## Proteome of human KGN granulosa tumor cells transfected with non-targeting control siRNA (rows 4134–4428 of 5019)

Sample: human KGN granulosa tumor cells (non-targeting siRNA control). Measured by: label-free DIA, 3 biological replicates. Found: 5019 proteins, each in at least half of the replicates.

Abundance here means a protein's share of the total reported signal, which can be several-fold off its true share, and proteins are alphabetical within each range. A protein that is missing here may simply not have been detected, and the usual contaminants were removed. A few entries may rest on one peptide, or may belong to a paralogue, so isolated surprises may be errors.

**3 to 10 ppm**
symbol	description
AATF	Protein AATF
ACSL5	Long-chain-fatty-acid--CoA ligase 5
ACTA1	Actin, alpha skeletal muscle
ALG9	Alpha-1,2-mannosyltransferase ALG9
ALKBH5	RNA demethylase ALKBH5
ANAPC4	Anaphase-promoting complex subunit 4
ANKRD28	Serine/threonine-protein phosphatase 6 regulatory ankyrin repeat subunit A
ANKS1A	Ankyrin repeat and SAM domain-containing protein 1A
ANTXR1	Anthrax toxin receptor 1
AP4M1	AP-4 complex subunit mu-1
AP5Z1	AP-5 complex subunit zeta-1
ARHGAP5	Rho GTPase-activating protein 5
ARID1B	AT-rich interactive domain-containing protein 1B
ARIH2	E3 ubiquitin-protein ligase ARIH2
ARMCX6	Protein ARMCX6
ARR3	Arrestin-C
ARSD	Arylsulfatase D
ASF1A	Histone chaperone ASF1A
ATF7IP	Activating transcription factor 7-interacting protein 1
ATG2B	Autophagy-related protein 2 homolog B
ATP8B2	Phospholipid-transporting ATPase ID
B3GALT6	Beta-1,3-galactosyltransferase 6
BBS1	BBSome complex member BBS1
BCAM	Basal cell adhesion molecule
BCAS3	BCAS3 microtubule associated cell migration factor
BCKDHB	2-oxoisovalerate dehydrogenase subunit beta, mitochondrial
BCL9L	B-cell CLL/lymphoma 9-like protein
BLOC1S3	Biogenesis of lysosome-related organelles complex 1 subunit 3
BLOC1S4	Biogenesis of lysosome-related organelles complex 1 subunit 4
BLTP3A	Bridge-like lipid transfer protein family member 3A
BOLA3	BolA-like protein 3
BRAT1	Integrator complex assembly factor BRAT1
BRD3	Bromodomain-containing protein 3
C1GALT1	Glycoprotein-N-acetylgalactosamine 3-beta-galactosyltransferase 1
C1orf174	UPF0688 protein C1orf174
C1orf50	Uncharacterized protein C1orf50
C6orf132	Uncharacterized protein C6orf132
CALHM2	Calcium homeostasis modulator protein 2
CANT1	Soluble calcium-activated nucleotidase 1
CCDC90B	Coiled-coil domain-containing protein 90B, mitochondrial
CCNB1	G2/mitotic-specific cyclin-B1
CCPG1	Cell cycle progression protein 1
CD55	Complement decay-accelerating factor
CENPB	Major centromere autoantigen B
CENPC	Centromere protein C
CENPV	Centromere protein V
CEP170B	Centrosomal protein of 170 kDa protein B
CFAP298	Cilia- and flagella-associated protein 298
CGNL1	Cingulin-like protein 1
CIP2A	Protein CIP2A
CLN3	Battenin
COMMD5	COMM domain-containing protein 5
COPRS	Coordinator of PRMT5 and differentiation stimulator
COQ9	Ubiquinone biosynthesis protein COQ9, mitochondrial
CRBN	Protein cereblon
CST3	Cystatin-C
CTNNAL1	Alpha-catulin
CTU1	Cytoplasmic tRNA 2-thiolation protein 1
CUL7	Cullin-7
DCXR	L-xylulose reductase
DDX10	Probable ATP-dependent RNA helicase DDX10
DDX20	Probable ATP-dependent RNA helicase DDX20
DHX16	Pre-mRNA-splicing factor ATP-dependent RNA helicase DHX16
DHX37	Probable ATP-dependent RNA helicase DHX37
DHX40	Probable ATP-dependent RNA helicase DHX40
DIAPH2	Protein diaphanous homolog 2
DIDO1	Death-inducer obliterator 1
DIS3L2	DIS3-like exonuclease 2
DNAH2	Dynein axonemal heavy chain 2
DNMBP	Dynamin-binding protein
DSG2	Desmoglein-2
DUS3L	tRNA-dihydrouridine(47) synthase [NAD(P)(+)]-like
EHBP1L1	EH domain-binding protein 1-like protein 1
ELF1	ETS-related transcription factor Elf-1
ELP2	Elongator complex protein 2
ERCC3	General transcription and DNA repair factor IIH helicase/translocase subunit XPB
EXTL2	Exostosin-like 2
FBXO30	F-box only protein 30
FBXO7	F-box only protein 7
FLCN	Folliculin
FOCAD	Focadhesin
GALNS	N-acetylgalactosamine-6-sulfatase
GALNT16	Polypeptide N-acetylgalactosaminyltransferase 16
GALNT4	Polypeptide N-acetylgalactosaminyltransferase 4
GALT	Galactose-1-phosphate uridylyltransferase
GCDH	Glutaryl-CoA dehydrogenase, mitochondrial
GEMIN4	Gem-associated protein 4
GFPT2	Glutamine--fructose-6-phosphate aminotransferase [isomerizing] 2
GID8	Glucose-induced degradation protein 8 homolog
GNB1L	Guanine nucleotide-binding protein subunit beta-like protein 1
GNL2	Nucleolar GTP-binding protein 2
GNPDA2	Glucosamine-6-phosphate deaminase 2
GTF2H1	General transcription factor IIH subunit 1
GTPBP3	5-taurinomethyluridine-[tRNA] synthase subunit GTPB3, mitochondrial
HEATR5A	HEAT repeat-containing protein 5A
HIP1R	Huntingtin-interacting protein 1-related protein
HLTF	Helicase-like transcription factor
HPS3	BLOC-2 complex member HPS3
HTRA2	Serine protease HTRA2, mitochondrial
IFT20	Intraflagellar transport protein 20 homolog
IMPACT	Protein IMPACT
INTS1	Integrator complex subunit 1
ISCA2	Iron-sulfur cluster assembly 2 homolog, mitochondrial
ITPR2	Inositol 1,4,5-trisphosphate-gated calcium channel ITPR2
ITSN2	Intersectin-2
KCTD5	BTB/POZ domain-containing protein KCTD5
KEAP1	Kelch-like ECH-associated protein 1
KIDINS220	Kinase D-interacting substrate of 220 kDa
KIF3B	Kinesin-like protein KIF3B
KNOP1	Lysine-rich nucleolar protein 1
KRI1	Protein KRI1 homolog
KRIT1	Krev interaction trapped protein 1
KTI12	Protein KTI12 homolog
L1CAM	Neural cell adhesion molecule L1
LEPROT	Leptin receptor gene-related protein
LETMD1	LETM1 domain-containing protein 1
LOXL1	Lysyl oxidase homolog 1
LPCAT4	Lysophospholipid acyltransferase LPCAT4
LRRC1	Leucine-rich repeat-containing protein 1
LRRC42	Leucine-rich repeat-containing protein 42
MAD1L1	Mitotic spindle assembly checkpoint protein MAD1
MALSU1	Mitochondrial assembly of ribosomal large subunit protein 1
MARK3	MAP/microtubule affinity-regulating kinase 3
MBOAT2	Membrane-bound glycerophospholipid O-acyltransferase 2
MED22	Mediator of RNA polymerase II transcription subunit 22
MED24	Mediator of RNA polymerase II transcription subunit 24
MED29	Mediator of RNA polymerase II transcription subunit 29
METTL2B	tRNA N(3)-cytidine methyltransferase METTL2B
MFAP1	Microfibrillar-associated protein 1
MGAT2	Alpha-1,6-mannosyl-glycoprotein 2-beta-N-acetylglucosaminyltransferase
MIB1	E3 ubiquitin-protein ligase MIB1
MINK1	Misshapen-like kinase 1
MIOS	GATOR2 complex protein MIOS
MKRN1	E3 ubiquitin-protein ligase makorin-1
MLH1	DNA mismatch repair protein Mlh1
MPP1	55 kDa erythrocyte membrane protein
MRPS18A	Large ribosomal subunit protein mL66
MSH6	DNA mismatch repair protein Msh6
MSI2	RNA-binding protein Musashi homolog 2
MTARC1	Mitochondrial amidoxime-reducing component 1
NAA35	N-alpha-acetyltransferase 35, NatC auxiliary subunit
NADK	NAD kinase
NANP	N-acylneuraminate-9-phosphatase
NAT1	Arylamine N-acetyltransferase 1
NCOA7	Nuclear receptor coactivator 7
NCOR2	Nuclear receptor corepressor 2
NDUFAF1	Complex I intermediate-associated protein 30, mitochondrial
NDUFB7	NADH dehydrogenase [ubiquinone] 1 beta subcomplex subunit 7
NECAP1	Adaptin ear-binding coat-associated protein 1
NECTIN3	Nectin-3
NEDD1	Protein NEDD1
NELFE	Negative elongation factor E
NFATC2IP	NFATC2-interacting protein
NGDN	Neuroguidin
NMNAT1	Nicotinamide/nicotinic acid mononucleotide adenylyltransferase 1
NOL11	Nucleolar protein 11
NOP14	Nucleolar protein 14
NOP16	Nucleolar protein 16
NOP9	Nucleolar protein 9
NSA2	Ribosome biogenesis protein NSA2 homolog
NSRP1	Nuclear speckle splicing regulatory protein 1
NSUN5	28S rRNA (cytosine-C(5))-methyltransferase
NUDT18	8-oxo-dGDP phosphatase NUDT18
NUMBL	Numb-like protein
NVL	Nuclear valosin-containing protein-like
ORMDL3	ORM1-like protein 3
OSGEPL1	tRNA N6-adenosine threonylcarbamoyltransferase, mitochondrial
OXLD1	Oxidoreductase-like domain-containing protein 1
PAAF1	Proteasomal ATPase-associated factor 1
PANK2	Pantothenate kinase 2, mitochondrial
PBK	Lymphokine-activated killer T-cell-originated protein kinase
PCID2	PCI domain-containing protein 2
PCM1	Pericentriolar material 1 protein
PDHX	Pyruvate dehydrogenase protein X component, mitochondrial
PEDS1	Plasmanylethanolamine desaturase 1
PHIP	PH-interacting protein
PIK3C2A	Phosphatidylinositol 4-phosphate 3-kinase C2 domain-containing subunit alpha
PKD2	Polycystin-2
PLAAT3	Phospholipase A and acyltransferase 3
PLAU	Urokinase-type plasminogen activator
PMS2	Mismatch repair endonuclease PMS2
POLD1	DNA polymerase delta catalytic subunit
POLR1A	DNA-directed RNA polymerase I subunit RPA1
POLR1D	DNA-directed RNA polymerases I and III subunit RPAC2
POLR2D	DNA-directed RNA polymerase II subunit RPB4
POTEI	POTE ankyrin domain family member I
PPCDC	Phosphopantothenoylcysteine decarboxylase
PPP3R2	Calcineurin subunit B type 2
PPP4R3A	Serine/threonine-protein phosphatase 4 regulatory subunit 3A
PPWD1	Peptidylprolyl isomerase domain and WD repeat-containing protein 1
PRMT3	Protein arginine N-methyltransferase 3
PSME4	Proteasome activator complex subunit 4
PTN	Pleiotrophin
PTPN9	Tyrosine-protein phosphatase non-receptor type 9
PWP2	Periodic tryptophan protein 2 homolog
QRICH1	Transcriptional regulator QRICH1
RAB22A	Ras-related protein Rab-22A
RAB38	Ras-related protein Rab-38
RALGPS2	Ras-specific guanine nucleotide-releasing factor RalGPS2
RANBP9	Ran-binding protein 9
RB1	Retinoblastoma-associated protein
RBM33	RNA-binding protein 33
REEP3	Receptor expression-enhancing protein 3
RELL1	RELT-like protein 1
RHBDF1	Inactive rhomboid protein 1
RICTOR	Rapamycin-insensitive companion of mTOR
RINT1	RAD50-interacting protein 1
RIOK2	Serine/threonine-protein kinase RIO2
RIOX1	Ribosomal oxygenase 1
RIPOR1	Rho family-interacting cell polarization regulator 1
RLIG1	RNA ligase 1
RNF31	E3 ubiquitin-protein ligase RNF31
RPIA	Ribose-5-phosphate isomerase
SCAF11	Protein SCAF11
SCAF8	SR-related and CTD-associated factor 8
SCD5	Stearoyl-CoA desaturase 5
SDHD	Succinate dehydrogenase [ubiquinone] cytochrome b small subunit, mitochondrial
SEMA3C	Semaphorin-3C
SGF29	SAGA-associated factor 29
SH3BP4	SH3 domain-binding protein 4
SHFL	Shiftless antiviral inhibitor of ribosomal frameshifting protein
SHOC2	Leucine-rich repeat protein SHOC-2
SIRT3	NAD-dependent protein deacetylase sirtuin-3, mitochondrial
SLC20A2	Sodium-dependent phosphate transporter 2
SLC25A22	Mitochondrial glutamate carrier 1
SLC33A1	Acetyl-coenzyme A transporter 1
SLC39A10	Zinc transporter ZIP10
SLC39A9	Zinc transporter ZIP9
SLC66A2	Solute carrier family 66 member 2
SMG1	Serine/threonine-protein kinase SMG1
SMG9	Nonsense-mediated mRNA decay factor SMG9
SMIM11	Small integral membrane protein 11
SMURF2	E3 ubiquitin-protein ligase SMURF2
SP3	Transcription factor Sp3
SPIRE1	Protein spire homolog 1
SSPN	Sarcospan
STAG2	Cohesin subunit SA-2
STING1	Stimulator of interferon genes protein
STOML1	Stomatin-like protein 1
STX6	Syntaxin-6
SURF6	Surfeit locus protein 6
TAF5	Transcription initiation factor TFIID subunit 5
TCEAL4	Transcription elongation factor A protein-like 4
TELO2	Telomere length regulation protein TEL2 homolog
THADA	tRNA (32-2'-O)-methyltransferase regulator THADA
THEM6	Protein THEM6
TIMP2	Metalloproteinase inhibitor 2
TJAP1	Tight junction-associated protein 1
TLR3	Toll-like receptor 3
TMA16	Translation machinery-associated protein 16
TMED3	Transmembrane emp24 domain-containing protein 3
TMEM14C	Transmembrane protein 14C
TMEM184C	Transmembrane protein 184C
TMEM50A	Transmembrane protein 50A
TMIGD2	Transmembrane and immunoglobulin domain-containing protein 2
TMOD1	Tropomodulin-1
TNFRSF10B	Tumor necrosis factor receptor superfamily member 10B
TNRC6A	Trinucleotide repeat-containing gene 6A protein
TNRC6B	Trinucleotide repeat-containing gene 6B protein
TP53BP2	Apoptosis-stimulating of p53 protein 2
TPRG1L	Tumor protein p63-regulated gene 1-like protein
TRAPPC11	Trafficking protein particle complex subunit 11
TRAPPC4	Trafficking protein particle complex subunit 4
TRIM32	E3 ubiquitin-protein ligase TRIM32
TSC1	Hamartin
TSC22D4	TSC22 domain family protein 4
TTC38	Tetratricopeptide repeat protein 38
TUBA8	Tubulin alpha-8 chain
UBAC2	Ubiquitin-associated domain-containing protein 2
UBASH3B	Ubiquitin-associated and SH3 domain-containing protein B
UBE2E2	Ubiquitin-conjugating enzyme E2 E2
UBL7	Ubiquitin-like protein 7
UBR3	E3 ubiquitin-protein ligase UBR3
UBR7	Putative E3 ubiquitin-protein ligase UBR7
UBTD2	Ubiquitin domain-containing protein 2
UBXN8	UBX domain-containing protein 8
UHRF1	E3 ubiquitin-protein ligase UHRF1
USP19	Ubiquitin carboxyl-terminal hydrolase 19
USP22	Ubiquitin carboxyl-terminal hydrolase 22
VAMP2	Vesicle-associated membrane protein 2
VIRMA	Protein virilizer homolog
WARS2	Tryptophan--tRNA ligase, mitochondrial
WDR3	WD repeat-containing protein 3
WDR81	WD repeat-containing protein 81
WDR91	WD repeat-containing protein 91
WIPI2	WD repeat domain phosphoinositide-interacting protein 2
WWP2	NEDD4-like E3 ubiquitin-protein ligase WWP2
WWTR1	WW domain-containing transcription regulator protein 1
YTHDC1	YTH domain-containing protein 1
ZC3HAV1L	Zinc finger CCCH-type antiviral protein 1-like
ZFP36L1	mRNA decay activator protein ZFP36L1
ZNF512B	Zinc finger protein 512B
ZNF622	Cytoplasmic 60S subunit biogenesis factor ZNF622
ZNG1B	Zinc-regulated GTPase metalloprotein activator 1B
ZZEF1	Zinc finger ZZ-type and EF-hand domain-containing protein 1